Title: Proteome of human induced pluripotent stem cells (isogenic control line) (rows 1–386 of 6188)

Whole-cell proteins were measured by label-free data-independent mass spectrometry in human induced pluripotent stem cells grown on Geltrex in mTeSR Plus medium. This unedited line is the isogenic control for a CRISPR knock-in of a pathogenic splice-site variant in MIC13. MIC13 is a subunit of the MICOS complex, which shapes mitochondrial cristae.

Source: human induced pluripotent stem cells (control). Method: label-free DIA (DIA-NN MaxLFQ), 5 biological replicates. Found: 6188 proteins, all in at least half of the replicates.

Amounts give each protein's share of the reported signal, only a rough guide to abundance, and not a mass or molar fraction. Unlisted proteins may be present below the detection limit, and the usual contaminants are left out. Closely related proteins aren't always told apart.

ACTG1 (Actin, cytoplasmic 2): 13000 ppm; TUBB4B (Tubulin beta-4B chain): 7700 ppm; HSPD1 (60 kDa heat shock protein, mitochondrial): 7200 ppm; HSP90AB1 (Heat shock protein HSP 90-beta): 7200 ppm; TUBA1C (Tubulin alpha-1C chain): 6300 ppm; HSPA8 (Heat shock cognate 71 kDa protein): 6000 ppm; HSPE1 (10 kDa heat shock protein, mitochondrial): 5900 ppm; H1-3 (Histone H1.3): 5500 ppm; SERPINH1 (Serpin H1): 5500 ppm; PDIA3 (Protein disulfide-isomerase A3): 4800 ppm; HSPA9 (Stress-70 protein, mitochondrial): 4700 ppm; ATP5F1A (ATP synthase F(1) complex subunit alpha, mitochondrial): 4700 ppm; RPS23 (Small ribosomal subunit protein uS12): 4500 ppm; HSPA5 (Endoplasmic reticulum chaperone BiP): 4400 ppm; TPM4 (Tropomyosin alpha-4 chain): 4300 ppm; RPS7 (Small ribosomal subunit protein eS7): 4200 ppm; RPS9 (Small ribosomal subunit protein uS4): 4200 ppm; ATP5F1B (ATP synthase F(1) complex subunit beta, mitochondrial): 4100 ppm; CTSC (Dipeptidyl peptidase 1): 4000 ppm; PRDX3 (Thioredoxin-dependent peroxide reductase, mitochondrial): 3900 ppm; H1-5 (Histone H1.5): 3900 ppm; ALDOA (Fructose-bisphosphate aldolase A): 3800 ppm; RPS8 (Small ribosomal subunit protein eS8): 3800 ppm; HSP90B1 (Endoplasmin): 3600 ppm.
SLC25A6 (ADP/ATP translocase 3): 3600 ppm; RPS29 (Small ribosomal subunit protein uS14): 3600 ppm; HNRNPA1 (Heterogeneous nuclear ribonucleoprotein A1): 3600 ppm; RPSA (Small ribosomal subunit protein uS2): 3500 ppm; EEF1A1/EEF1A1P5 (Elongation factor 1-alpha 1): 3400 ppm; SLC3A2 (Amino acid transporter heavy chain SLC3A2): 3400 ppm; RPL8 (Large ribosomal subunit protein uL2): 3300 ppm; BSG (Basigin): 3200 ppm; RACK1 (Small ribosomal subunit protein RACK1): 3200 ppm; SLC25A3 (Solute carrier family 25 member 3): 3100 ppm; RPL3 (Large ribosomal subunit protein uL3): 3100 ppm; MDH2 (Malate dehydrogenase, mitochondrial): 2900 ppm; PRDX1 (Peroxiredoxin-1): 2900 ppm; NME2 (Nucleoside diphosphate kinase B): 2900 ppm; LDHB (L-lactate dehydrogenase B chain): 2800 ppm; RPL7A (Large ribosomal subunit protein eL8): 2800 ppm; EIF4A1 (Eukaryotic initiation factor 4A-I): 2800 ppm; COX4I1 (Cytochrome c oxidase subunit 4 isoform 1, mitochondrial): 2700 ppm; CYC1 (Cytochrome c1, heme protein, mitochondrial): 2600 ppm; EEF2 (Elongation factor 2): 2600 ppm; PFN1 (Profilin-1): 2600 ppm; RPS3 (Small ribosomal subunit protein uS3): 2600 ppm; CALM1/CALM2/CALM3 (Calmodulin-1): 2600 ppm; RPL7 (Large ribosomal subunit protein uL30): 2600 ppm.
PRDX4 (Peroxiredoxin-4): 2600 ppm; RPL21 (Large ribosomal subunit protein eL21): 2500 ppm; PDIA6 (Protein disulfide-isomerase A6): 2400 ppm; HNRNPM (Heterogeneous nuclear ribonucleoprotein M): 2400 ppm; PRKCSH (Glucosidase 2 subunit beta): 2400 ppm; RPS19 (Small ribosomal subunit protein eS19): 2400 ppm; NCL (Nucleolin): 2400 ppm; GAPDH (Glyceraldehyde-3-phosphate dehydrogenase): 2400 ppm; RPS17 (Small ribosomal subunit protein eS17): 2300 ppm; PDIA4 (Protein disulfide-isomerase A4): 2300 ppm; ATP5F1C (ATP synthase F(1) complex subunit gamma, mitochondrial): 2300 ppm; RPS16 (Small ribosomal subunit protein uS9): 2200 ppm; RPL15 (Large ribosomal subunit protein eL15): 2200 ppm; ATP5IF1 (ATPase inhibitor, mitochondrial): 2200 ppm; PPIA (Peptidyl-prolyl cis-trans isomerase A): 2200 ppm; RPS13 (Small ribosomal subunit protein uS15): 2200 ppm; RPS20 (Small ribosomal subunit protein uS10): 2200 ppm; RPL27A (Large ribosomal subunit protein uL15): 2100 ppm; RAN (GTP-binding nuclear protein Ran): 2100 ppm; VCP (Transitional endoplasmic reticulum ATPase): 2100 ppm; P4HB (Protein disulfide-isomerase): 2100 ppm; HNRNPU (Heterogeneous nuclear ribonucleoprotein U): 2000 ppm; ENO1 (Alpha-enolase): 2000 ppm; TRAP1 (Heat shock protein 75 kDa, mitochondrial): 2000 ppm.
PSAP (Prosaposin): 2000 ppm; SNRPG (Small nuclear ribonucleoprotein G): 2000 ppm; CCT2 (T-complex protein 1 subunit beta): 1900 ppm; NPM1 (Nucleophosmin): 1900 ppm; SET (Protein SET): 1900 ppm; RPL14 (Large ribosomal subunit protein eL14): 1900 ppm; GANAB (Neutral alpha-glucosidase AB): 1900 ppm; PTGES3 (Prostaglandin E synthase 3): 1900 ppm; RPS4X (Small ribosomal subunit protein eS4, X isoform): 1800 ppm; UQCRH (Cytochrome b-c1 complex subunit 6, mitochondrial): 1800 ppm; RPS12 (Small ribosomal subunit protein eS12): 1800 ppm; RPS21 (Small ribosomal subunit protein eS21): 1800 ppm; CALR (Calreticulin): 1800 ppm; RPL36A (Large ribosomal subunit protein eL42): 1800 ppm; RPS18 (Small ribosomal subunit protein uS13): 1800 ppm; HSP90AA1 (Heat shock protein HSP 90-alpha): 1800 ppm; TRIM28 (Transcription intermediary factor 1-beta): 1800 ppm; RPL4 (Large ribosomal subunit protein uL4): 1800 ppm; H2AC4/H2AC25 (Histone H2A type 1-B/E): 1800 ppm; HMGB1 (High mobility group protein B1): 1800 ppm; RPS11 (Small ribosomal subunit protein uS17): 1800 ppm; KRT8 (Keratin, type II cytoskeletal 8): 1700 ppm; RPL27 (Large ribosomal subunit protein eL27): 1700 ppm; ATP5PB (ATP synthase peripheral stalk subunit b, mitochondrial): 1700 ppm.
PHB2 (Prohibitin-2): 1700 ppm; CANX (Calnexin): 1700 ppm; RPS3A (Small ribosomal subunit protein eS1): 1700 ppm; RPN1 (Dolichyl-diphosphooligosaccharide--protein glycosyltransferase subunit 1): 1700 ppm; TUFM (Elongation factor Tu, mitochondrial): 1700 ppm; CLDN6 (Claudin-6): 1700 ppm; TUBB (Tubulin beta chain): 1700 ppm; ATP1A1 (Sodium/potassium-transporting ATPase subunit alpha-1): 1700 ppm; RPL18 (Large ribosomal subunit protein eL18): 1700 ppm; RPS27 (Small ribosomal subunit protein eS27): 1600 ppm; RPL13 (Large ribosomal subunit protein eL13): 1600 ppm; YWHAZ (14-3-3 protein zeta/delta): 1600 ppm; CCT6A (T-complex protein 1 subunit zeta): 1600 ppm; RPLP0 (Large ribosomal subunit protein uL10): 1600 ppm; RPL22 (Large ribosomal subunit protein eL22): 1600 ppm; RPL6 (Large ribosomal subunit protein eL6): 1600 ppm; UQCRFS1 (Cytochrome b-c1 complex subunit Rieske, mitochondrial): 1600 ppm; TKT (Transketolase): 1600 ppm; RPS25 (Small ribosomal subunit protein eS25): 1600 ppm; RPL5 (Large ribosomal subunit protein uL18): 1600 ppm; RPS14 (Small ribosomal subunit protein uS11): 1600 ppm; MIF (Macrophage migration inhibitory factor): 1600 ppm; HNRNPD (Heterogeneous nuclear ribonucleoprotein D0): 1600 ppm; PCBP1 (Poly(rC)-binding protein 1): 1500 ppm.
RPL30 (Large ribosomal subunit protein eL30): 1500 ppm; HNRNPK (Heterogeneous nuclear ribonucleoprotein K): 1500 ppm; RAB11B (Ras-related protein Rab-11B): 1500 ppm; SHMT2 (Serine hydroxymethyltransferase, mitochondrial): 1500 ppm; ARF1 (ADP-ribosylation factor 1): 1400 ppm; CNBP (CCHC-type zinc finger nucleic acid binding protein): 1400 ppm; RPS6 (Small ribosomal subunit protein eS6): 1400 ppm; CCT7 (T-complex protein 1 subunit eta): 1400 ppm; EEF1G (Elongation factor 1-gamma): 1400 ppm; NPM3 (Nucleoplasmin-3): 1400 ppm; KRT18 (Keratin, type I cytoskeletal 18): 1400 ppm; HNRNPA2B1 (Heterogeneous nuclear ribonucleoproteins A2/B1): 1400 ppm; RPL29 (Large ribosomal subunit protein eL29): 1400 ppm; HYOU1 (Hypoxia up-regulated protein 1): 1300 ppm; ATP5PO (ATP synthase peripheral stalk subunit OSCP, mitochondrial): 1300 ppm; OAT (Ornithine aminotransferase, mitochondrial): 1300 ppm; UCHL1 (Ubiquitin carboxyl-terminal hydrolase isozyme L1): 1300 ppm; RPL10A (Large ribosomal subunit protein uL1): 1300 ppm; RPL31 (Large ribosomal subunit protein eL31): 1300 ppm; PODXL (Podocalyxin): 1300 ppm; RPS5 (Small ribosomal subunit protein uS7): 1300 ppm; FLNA (Filamin-A): 1300 ppm; RPL10 (Large ribosomal subunit protein uL16): 1200 ppm; LRPPRC (Leucine-rich PPR motif-containing protein, mitochondrial): 1200 ppm.
CTSD (Cathepsin D): 1200 ppm; MCM6 (DNA replication licensing factor MCM6): 1200 ppm; GSTP1 (Glutathione S-transferase P): 1200 ppm; LIN28A (Protein lin-28 homolog A): 1200 ppm; PKM (Pyruvate kinase PKM): 1200 ppm; PSMA1 (Proteasome subunit alpha type-1): 1200 ppm; DDX5 (Probable ATP-dependent RNA helicase DDX5): 1200 ppm; SRSF3 (Serine/arginine-rich splicing factor 3): 1200 ppm; RPL23A (Large ribosomal subunit protein uL23): 1200 ppm; RPL28 (Large ribosomal subunit protein eL28): 1100 ppm; PSMA6 (Proteasome subunit alpha type-6): 1100 ppm; FDFT1 (Squalene synthase): 1100 ppm; CCT8 (T-complex protein 1 subunit theta): 1100 ppm; NASP (Nuclear autoantigenic sperm protein): 1100 ppm; IDH1 (Isocitrate dehydrogenase [NADP] cytoplasmic): 1100 ppm; TUBB3 (Tubulin beta-3 chain): 1100 ppm; TUBB2B (Tubulin beta-2B chain): 1100 ppm; RPL35 (Large ribosomal subunit protein uL29): 1100 ppm; PGRMC1 (Membrane-associated progesterone receptor component 1): 1100 ppm; HSD17B4 (Peroxisomal multifunctional enzyme type 2): 1100 ppm; NONO (Non-POU domain-containing octamer-binding protein): 1100 ppm; RPL36 (Large ribosomal subunit protein eL36): 1100 ppm; ENO3 (Beta-enolase): 1100 ppm; HK1 (Hexokinase-1): 1100 ppm.
EZR (Ezrin): 1100 ppm; TMED9 (Transmembrane emp24 domain-containing protein 9): 1000 ppm; FKBP4 (Peptidyl-prolyl cis-trans isomerase FKBP4): 1000 ppm; MCM7 (DNA replication licensing factor MCM7): 1000 ppm; RPL12 (Large ribosomal subunit protein uL11): 1000 ppm; RPS26 (Small ribosomal subunit protein eS26): 1000 ppm; RHOA (Transforming protein RhoA): 1000 ppm; RCC2 (Protein RCC2): 1000 ppm; CYB5B (Cytochrome b5 type B): 1000 ppm; TPI1 (Triosephosphate isomerase): 990 ppm; ARL6IP1 (ADP-ribosylation factor-like protein 6-interacting protein 1): 990 ppm; PPIB (Peptidyl-prolyl cis-trans isomerase B): 990 ppm; XRCC6 (X-ray repair cross-complementing protein 6): 980 ppm; PGAM1 (Phosphoglycerate mutase 1): 980 ppm; CFL1 (Cofilin-1): 970 ppm; SNRPD1 (Small nuclear ribonucleoprotein Sm D1): 960 ppm; ERP29 (Endoplasmic reticulum resident protein 29): 960 ppm; ATP5F1E (ATP synthase F(1) complex subunit epsilon, mitochondrial): 950 ppm; COX6B1 (Cytochrome c oxidase subunit 6B1): 950 ppm; RPL9 (Large ribosomal subunit protein uL6): 950 ppm; YWHAQ (14-3-3 protein theta): 950 ppm; RAB15 (Ras-related protein Rab-15): 940 ppm; H3C1/H3-3A/H3-4/… (Histone H3.1): 940 ppm; DDX39B (Spliceosome RNA helicase DDX39B): 930 ppm.
CCT3 (T-complex protein 1 subunit gamma): 930 ppm; UQCRC1 (Cytochrome b-c1 complex subunit 1, mitochondrial): 930 ppm; CNPY2 (Protein canopy homolog 2): 930 ppm; EIF5A (Eukaryotic translation initiation factor 5A-1): 920 ppm; FASN (Fatty acid synthase): 920 ppm; SLIRP (SRA stem-loop-interacting RNA-binding protein, mitochondrial): 910 ppm; DHCR24 (Delta(24)-sterol reductase): 910 ppm; GRN (Progranulin): 910 ppm; RPS15 (Small ribosomal subunit protein uS19): 900 ppm; SSBP1 (Single-stranded DNA-binding protein, mitochondrial): 900 ppm; TUBA4A (Tubulin alpha-4A chain): 900 ppm; STIP1 (Stress-induced-phosphoprotein 1): 890 ppm; RPS10 (Small ribosomal subunit protein eS10): 890 ppm; CCT4 (T-complex protein 1 subunit delta): 880 ppm; HNRNPF (Heterogeneous nuclear ribonucleoprotein F): 880 ppm; TMED10 (Transmembrane emp24 domain-containing protein 10): 880 ppm; RPL17 (Large ribosomal subunit protein uL22): 880 ppm; RPL35A (Large ribosomal subunit protein eL33): 870 ppm; AK4 (Adenylate kinase 4, mitochondrial): 870 ppm; NUCB1 (Nucleobindin-1): 860 ppm; CS (Citrate synthase, mitochondrial): 860 ppm; RPL18A (Large ribosomal subunit protein eL20): 860 ppm; FADS2 (Acyl-CoA 6-desaturase): 860 ppm; KPNB1 (Importin subunit beta-1): 850 ppm.
TCP1 (T-complex protein 1 subunit alpha): 850 ppm; RPL26 (Large ribosomal subunit protein uL24): 850 ppm; HNRNPUL1 (Heterogeneous nuclear ribonucleoprotein U-like protein 1): 830 ppm; FAU (Ubiquitin-like FUBI-ribosomal protein eS30 fusion protein): 830 ppm; G3BP1 (Ras GTPase-activating protein-binding protein 1): 830 ppm; SUMO1 (Small ubiquitin-related modifier 1): 830 ppm; THY1 (Thy-1 membrane glycoprotein): 820 ppm; PABPC1 (Polyadenylate-binding protein 1): 820 ppm; ESYT1 (Extended synaptotagmin-1): 820 ppm; PHB1 (Prohibitin 1): 820 ppm; ILF3 (Interleukin enhancer-binding factor 3): 820 ppm; DYNLL1 (Dynein light chain 1, cytoplasmic): 810 ppm; TBCA (Tubulin-specific chaperone A): 810 ppm; YWHAE (14-3-3 protein epsilon): 810 ppm; EIF3A (Eukaryotic translation initiation factor 3 subunit A): 800 ppm; SCO1 (Protein SCO1 homolog, mitochondrial): 800 ppm; MCM2 (DNA replication licensing factor MCM2): 800 ppm; RPN2 (Dolichyl-diphosphooligosaccharide--protein glycosyltransferase subunit 2): 800 ppm; SNAP23 (Synaptosomal-associated protein 23): 800 ppm; U2AF2 (Splicing factor U2AF 65 kDa subunit): 790 ppm; RPL32 (Large ribosomal subunit protein eL32): 790 ppm; COX5A (Cytochrome c oxidase subunit 5A, mitochondrial): 780 ppm; ALDH18A1 (Delta-1-pyrroline-5-carboxylate synthase): 780 ppm; RAP1A (Ras-related protein Rap-1A): 780 ppm.
RPS24 (Small ribosomal subunit protein eS24): 780 ppm; RPL13A (Large ribosomal subunit protein uL13): 780 ppm; ATP5PD (ATP synthase peripheral stalk subunit d, mitochondrial): 770 ppm; VDAC2 (Non-selective voltage-gated ion channel VDAC2): 770 ppm; CCT5 (T-complex protein 1 subunit epsilon): 770 ppm; APOE (Apolipoprotein E): 760 ppm; RPL37A (Large ribosomal subunit protein eL43): 760 ppm; MYL6 (Myosin light polypeptide 6): 760 ppm; PGK1 (Phosphoglycerate kinase 1): 760 ppm; ACAA2 (3-ketoacyl-CoA thiolase, mitochondrial): 760 ppm; CLTC (Clathrin heavy chain 1): 750 ppm; EEF1D (Elongation factor 1-delta): 750 ppm; MCM5 (DNA replication licensing factor MCM5): 750 ppm; OCIAD1 (OCIA domain-containing protein 1): 740 ppm; SUMO2 (Small ubiquitin-related modifier 2): 740 ppm; SLC16A1 (Monocarboxylate transporter 1): 740 ppm; CYB5A (Cytochrome b5): 740 ppm; RPS2 (Small ribosomal subunit protein uS5): 730 ppm; GPI (Glucose-6-phosphate isomerase): 720 ppm; KPNA2 (Importin subunit alpha-1): 720 ppm; RPL38 (Large ribosomal subunit protein eL38): 720 ppm; RTN4 (Reticulon-4): 710 ppm; GNB2 (Guanine nucleotide-binding protein G(I)/G(S)/G(T) subunit beta-2): 710 ppm; RPS15A (Small ribosomal subunit protein uS8): 700 ppm.
UGP2 (UTP--glucose-1-phosphate uridylyltransferase): 700 ppm; FAN1 (Fanconi-associated nuclease 1): 700 ppm, found in 4 of 5; HMGCS2 (Hydroxymethylglutaryl-CoA synthase, mitochondrial): 700 ppm; CKM (Creatine kinase M-type): 700 ppm; FTL (Ferritin light chain): 700 ppm; IGF2BP1 (Insulin-like growth factor 2 mRNA-binding protein 1): 690 ppm; TMPO (Lamina-associated polypeptide 2, isoform alpha): 680 ppm; TPM1 (Tropomyosin alpha-1 chain): 680 ppm; LMAN2 (Vesicular integral-membrane protein VIP36): 680 ppm; SRSF4 (Serine/arginine-rich splicing factor 4): 680 ppm; PCNA (Proliferating cell nuclear antigen): 680 ppm; ANXA2 (Annexin A2): 680 ppm; KHSRP (Far upstream element-binding protein 2): 680 ppm; SFPQ (Splicing factor, proline- and glutamine-rich): 670 ppm; ATP2A2 (Sarcoplasmic/endoplasmic reticulum calcium ATPase 2): 670 ppm; RPLP2 (Large ribosomal subunit protein P2): 670 ppm; RPL11 (Large ribosomal subunit protein uL5): 670 ppm; DPPA4 (Developmental pluripotency-associated protein 4): 670 ppm; APP (Amyloid-beta precursor protein): 670 ppm; PPP2R1A (Serine/threonine-protein phosphatase 2A 65 kDa regulatory subunit A alpha isoform): 670 ppm; MLEC (Malectin): 660 ppm; ITGB1 (Integrin beta-1): 660 ppm; PDHA1 (Pyruvate dehydrogenase E1 component subunit alpha, somatic form, mitochondrial): 650 ppm; PTBP1 (Polypyrimidine tract-binding protein 1): 650 ppm.
PSIP1 (PC4 and SFRS1-interacting protein): 650 ppm; NUP93 (Nuclear pore complex protein Nup93): 650 ppm; RPL19 (Large ribosomal subunit protein eL19): 640 ppm; AHCY (Adenosylhomocysteinase): 640 ppm; CTNNA1 (Catenin alpha-1): 640 ppm; NHERF1 (Na(+)/H(+) exchange regulatory cofactor NHE-RF1): 640 ppm; RPS28 (Small ribosomal subunit protein eS28): 630 ppm; MRPL12 (Large ribosomal subunit protein bL12m): 630 ppm; SND1 (Staphylococcal nuclease domain-containing protein 1): 630 ppm; DDOST (Dolichyl-diphosphooligosaccharide--protein glycosyltransferase 48 kDa subunit): 630 ppm; KHDRBS1 (KH domain-containing, RNA-binding, signal transduction-associated protein 1): 620 ppm; AASS (Alpha-aminoadipic semialdehyde synthase, mitochondrial): 620 ppm; RPL23 (Large ribosomal subunit protein uL14): 620 ppm; MYH9 (Myosin-9): 620 ppm; VAPA (Vesicle-associated membrane protein-associated protein A): 620 ppm; GNB1 (Guanine nucleotide-binding protein G(I)/G(S)/G(T) subunit beta-1): 620 ppm; CTNND1 (Catenin delta-1): 610 ppm; NOLC1 (Nucleolar and coiled-body phosphoprotein 1): 610 ppm; PTPRD (Receptor-type tyrosine-protein phosphatase delta): 610 ppm; SLC2A3 (Solute carrier family 2, facilitated glucose transporter member 3): 610 ppm; SF3B2 (Splicing factor 3B subunit 2): 610 ppm; VAT1 (Synaptic vesicle membrane protein VAT-1 homolog): 610 ppm; TECR (Very-long-chain enoyl-CoA reductase): 610 ppm; CTNNB1 (Catenin beta-1): 610 ppm.
AFG3L2 (Mitochondrial inner membrane m-AAA protease component AFG3L2): 610 ppm; HNRNPH1 (Heterogeneous nuclear ribonucleoprotein H): 610 ppm; RPL34 (Large ribosomal subunit protein eL34): 610 ppm; FUBP1 (Far upstream element-binding protein 1): 610 ppm; PRKDC (DNA-dependent protein kinase catalytic subunit): 600 ppm; MAT2A (S-adenosylmethionine synthase isoform type-2): 600 ppm; GTF2I (General transcription factor II-I): 600 ppm; ATP5PF (ATP synthase peripheral stalk subunit F6, mitochondrial): 590 ppm; TXNDC5 (Thioredoxin domain-containing protein 5): 590 ppm; RBBP7 (Histone-binding protein RBBP7): 590 ppm; MCM3 (DNA replication licensing factor MCM3): 590 ppm; RANBP1 (Ran-specific GTPase-activating protein): 590 ppm; PRDX2 (Peroxiredoxin-2): 590 ppm; UQCRC2 (Cytochrome b-c1 complex subunit 2, mitochondrial): 580 ppm; RAB7A (Ras-related protein Rab-7a): 580 ppm; RBM14 (RNA-binding protein 14): 580 ppm; TMED7 (Transmembrane emp24 domain-containing protein 7): 580 ppm; GPC4 (Glypican-4): 580 ppm; XRCC5 (X-ray repair cross-complementing protein 5): 580 ppm; GDI2 (Rab GDP dissociation inhibitor beta): 580 ppm; SRP9 (Signal recognition particle 9 kDa protein): 580 ppm; RAB1A (Ras-related protein Rab-1A): 570 ppm; DARS1 (Aspartate--tRNA ligase, cytoplasmic): 570 ppm; LMNB1 (Lamin-B1): 570 ppm.
PAICS (Bifunctional phosphoribosylaminoimidazole carboxylase/phosphoribosylaminoimidazole succinocarboxamide synthetase): 570 ppm; DERL1 (Derlin-1): 570 ppm; TIMM44 (Mitochondrial import inner membrane translocase subunit TIM44): 560 ppm; CALU (Calumenin): 560 ppm; NAP1L4 (Nucleosome assembly protein 1-like 4): 560 ppm; GPX1 (Glutathione peroxidase 1): 560 ppm; SERBP1 (SERPINE1 mRNA-binding protein 1): 560 ppm; SLC2A1 (Solute carrier family 2, facilitated glucose transporter member 1): 560 ppm; DDX21 (Nucleolar RNA helicase 2): 560 ppm; H2BC5/H2BC4/H2BC18/… (Histone H2B type 1-D): 560 ppm; GLG1 (Golgi apparatus protein 1): 560 ppm; DUT (Deoxyuridine 5'-triphosphate nucleotidohydrolase, mitochondrial): 550 ppm; SLC7A5 (Large neutral amino acids transporter small subunit 1): 550 ppm; IMPDH2 (Inosine-5'-monophosphate dehydrogenase 2): 550 ppm; RAC1 (Ras-related C3 botulinum toxin substrate 1): 550 ppm; POLD1 (DNA polymerase delta catalytic subunit): 550 ppm; HNRNPC (Heterogeneous nuclear ribonucleoproteins C1/C2): 550 ppm; MCM4 (DNA replication licensing factor MCM4): 550 ppm; ATP5ME (ATP synthase F(0) complex subunit e, mitochondrial): 550 ppm; EIF3B (Eukaryotic translation initiation factor 3 subunit B): 550 ppm; SRSF6 (Serine/arginine-rich splicing factor 6): 550 ppm; DPYSL3 (Dihydropyrimidinase-related protein 3): 550 ppm; EIF4B (Eukaryotic translation initiation factor 4B): 540 ppm; FABP5 (Fatty acid-binding protein 5): 540 ppm.
SEC61B (Protein transport protein Sec61 subunit beta): 540 ppm; LONP1 (Lon protease homolog, mitochondrial): 540 ppm; LRRC59 (Leucine-rich repeat-containing protein 59): 530 ppm; RPS27A (Ubiquitin-ribosomal protein eS31 fusion protein): 530 ppm; ALYREF (THO complex subunit 4): 520 ppm; FSCN1 (Fascin): 520 ppm; RPL24 (Large ribosomal subunit protein eL24): 520 ppm; ERP44 (Endoplasmic reticulum resident protein 44): 520 ppm; DPYSL2 (Dihydropyrimidinase-related protein 2): 510 ppm; TOMM70 (Mitochondrial import receptor subunit TOM70): 510 ppm; PPP1CB (Serine/threonine-protein phosphatase PP1-beta catalytic subunit): 510 ppm; COPB2 (Coatomer subunit beta'): 500 ppm; DDX17 (Probable ATP-dependent RNA helicase DDX17): 500 ppm; EIF3D (Eukaryotic translation initiation factor 3 subunit D): 500 ppm; RCN1 (Reticulocalbin-1): 500 ppm; YWHAG (14-3-3 protein gamma): 500 ppm; CKAP4 (Cytoskeleton-associated protein 4): 500 ppm; UQCRB (Cytochrome b-c1 complex subunit 7): 500 ppm; BCAP31 (B-cell receptor-associated protein 31): 500 ppm; SEC61A1 (Protein transport protein Sec61 subunit alpha isoform 1): 500 ppm; LSR (Lipolysis-stimulated lipoprotein receptor): 500 ppm; RPL37 (Large ribosomal subunit protein eL37): 490 ppm; STMN1 (Stathmin): 490 ppm; JPT1 (Jupiter microtubule associated homolog 1): 490 ppm.
SRP14 (Signal recognition particle 14 kDa protein): 490 ppm; GJA1 (Gap junction alpha-1 protein): 490 ppm.

Cytoplasmic actin, tubulins, translation elongation factors, ribosomal proteins and chaperones such as HSPD1, HSPE1, HSP90AB1 and HSPA8 lead the ranking, as expected for fast-growing stem cells. Mitochondrial ATP synthase subunits and the ADP/ATP translocase also rank high.